Mfsd8, Major facilitator superfamily domain containing 8, Rattus norvegicus [A0A0G2JYD6]

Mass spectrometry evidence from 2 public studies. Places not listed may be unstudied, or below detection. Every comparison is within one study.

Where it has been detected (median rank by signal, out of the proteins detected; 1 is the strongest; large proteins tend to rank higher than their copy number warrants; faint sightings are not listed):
cultured neuronal cells; rank 4000 of 6300 (1 study)
INS-1E cells; rank 5900 of 10000 (1 study)

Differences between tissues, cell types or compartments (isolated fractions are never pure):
membrane fraction vs total lysate [Rattus norvegicus INS-1E cells]: 1.7x higher (n=3)
nucleus vs total lysate [Rattus norvegicus INS-1E cells]: 1.7x higher (n=3)